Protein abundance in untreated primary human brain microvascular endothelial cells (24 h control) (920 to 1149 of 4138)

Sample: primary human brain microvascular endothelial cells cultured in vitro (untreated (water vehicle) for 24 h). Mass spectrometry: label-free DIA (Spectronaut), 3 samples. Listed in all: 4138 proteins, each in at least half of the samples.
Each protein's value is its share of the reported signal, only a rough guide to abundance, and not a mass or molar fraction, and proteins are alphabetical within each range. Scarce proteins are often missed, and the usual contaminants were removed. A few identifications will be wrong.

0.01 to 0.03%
gene	accession
ACADM	P11310
ACP1	P24666
ADAR	P55265
AGPS	O00116
AIMP1	Q12904
AK3	Q9UIJ7
ALDH7A1	P49419
ALYREF	Q86V81
ANKRD17	O75179
ANP32B	Q92688
AP2S1	P53680
API5	Q9BZZ5
ARHGAP1	Q07960
ARL8B	Q9NVJ2
ARPC5L	Q9BPX5
ATP2B4	P23634
ATP5PB	P24539
ATXN2L	Q8WWM7
BAG6	P46379
BCAP31	P51572
BOLA2	Q9H3K6
BZW2	Q9Y6E2
CAPRIN1	Q14444
CAT	P04040
CBX3	Q13185
CLTB	P09497
CMPK1	P30085
CNN2	Q99439
CNPY2	Q9Y2B0
CNTNAP1	P78357
COMT	P21964
COPZ1	P61923
COX6C	P09669
CPSF6	Q16630
CPT1A	P50416
CRK	P46108
CTBP1	Q13363
DAZAP1	Q96EP5
DBNL	Q9UJU6
DDT	P30046
DDX19A	Q9NUU7
DDX39B	Q13838
DDX42	Q86XP3
DDX46	Q7L014
DEK	P35659
DHRS4	Q9BTZ2
DHX30	Q7L2E3
DIAPH1	O60610
DKC1	O60832
DNAJB1	P25685
DNAJB11	Q9UBS4
DPP3	Q9NY33
DYNC1LI1	Q9Y6G9
EDF1	O60869
EIF3D	O15371
EIF4E	P06730
EIF5	P55010
EIF5B	O60841
ELOB	Q15370
EMC1	Q8N766
EPHX1	P07099
ERAP1	Q9NZ08
ESYT2	A0FGR8
ETFA	P13804
ETHE1	O95571
FAM120A	Q9NZB2
FAM98A	Q8NCA5
FDFT1	P37268
FH	P07954
FKBP9	O95302
FTO	Q9C0B1
GALK1	P51570
GBP1	P32455
GET3	O43681
GMPPB	Q9Y5P6
GMPS	P49915
GNA11	P29992
GPS1	Q13098
GRB2	P62993
GRHPR	Q9UBQ7
GSR	P00390
GSS	P48637
GTPBP4	Q9BZE4
HCFC1	P51610
HEBP2	Q9Y5Z4
HMOX1	P09601
HP1BP3	Q5SSJ5
HSD17B12	Q53GQ0
IDE	P14735
IDH3A	P50213
IGF2BP1	Q9NZI8
ILK	Q13418
IPO4	Q8TEX9
JPT2	Q9H910
JUP	P14923
KIF5C	O60282
KPNA6	O60684
LBR	Q14739
LETM1	O95202
LIMA1	Q9UHB6
LIMS1	P48059
LONP1	P36776
LXN	Q9BS40
LYPLA1	O75608
MACROH2A1	O75367
MAP2K1	Q02750
MARCKSL1	P49006
MCM2	P49736
MCM4	P33991
MICALL1	Q8N3F8
MPST	P25325
MTHFD1L	Q6UB35
MTPN	P58546
MYDGF	Q969H8
MYG1	Q9HB07
MYH14	Q7Z406
MYO1B	O43795
MYO6	Q9UM54
NAP1L4	Q99733
NCEH1	Q6PIU2
NCLN	Q969V3
NCSTN	Q92542
NDUFS2	O75306
NDUFS3	O75489
NEDD8	Q15843
NNT	Q13423
NOP56	O00567
NRAS	P01111
NSDHL	Q15738
NUDCD1	Q96RS6
NUDT4	Q9NZJ9
NUP155	O75694
NUP205	Q92621
NUP98	P52948
NUTF2	P61970
P4HA1	P13674
P4HA2	O15460
PARP4	Q9UKK3
PDCD5	O14737
PDHB	P11177
PFN2	P35080
PGAM5	Q96HS1
PHGDH	O43175
PHLDB2	Q86SQ0
PITPNB	P48739
PLCB3	Q01970
PLD3	Q8IV08
PLPBP	O94903
PLXND1	Q9Y4D7
PODXL	O00592
POLD1	P28340
POLR2B	P30876
POR	P16435
PPP1R18	Q6NYC8
PPP1R7	Q15435
PPP3CA	Q08209
PRMT5	O14744
PSMD7	P51665
PSMD9	O00233
PSME3	P61289
PTPA	Q15257
PTPN1	P18031
PWP1	Q13610
QKI	Q96PU8
RAB14	P61106
RAB32	Q13637
RAI14	Q9P0K7
RALA	P11233
RALB	P11234
RAP1GDS1	P52306
RBM39	Q14498
RBM4	Q9BWF3
RECQL	P46063
RELA	Q04206
RO60	P10155
ROCK2	O75116
RPL21	P46778
RPL9	P32969
SAFB	Q15424
SBDS	Q9Y3A5
SCCPDH	Q8NBX0
SDHB	P21912
SEC11A	P67812
SEPTIN7	Q16181
SFXN1	Q9H9B4
SH3GLB1	Q9Y371
SLC25A11	Q02978
SLC3A2	P08195
SLIRP	Q9GZT3
SMC1A	Q14683
SNRNP70	P08621
SNTB2	Q13425
SNX1	Q13596
SNX2	O60749
SNX6	Q9UNH7
SRP14	P37108
SSR1	P43307
SSR4	P51571
STX7	O15400
SUCLA2	Q9P2R7
TARDBP	Q13148
TCERG1	O14776
TFG	Q92734
TIA1	P31483
TM9SF2	Q99805
TMEM33	P57088
TOP1	P11387
TOR1AIP1	Q5JTV8
TP53BP1	Q12888
TP53I3	Q53FA7
TPM1	P09493
TPP1	O14773
TRMT2A	Q8IZ69
TTLL12	Q14166
TUBA1C	Q9BQE3
TUBB2A	Q13885
TWF1	Q12792
U2AF1	Q01081
U2SURP	O15042
UBA2	Q9UBT2
UBA6	A0AVT1
UBE2K	P61086
UBE2M	P61081
UFD1	Q92890
UFL1	O94874
VPS26A	O75436
VPS29	Q9UBQ0
VPS4B	O75351
YBX1	P67809
ZC3HAV1	Q7Z2W4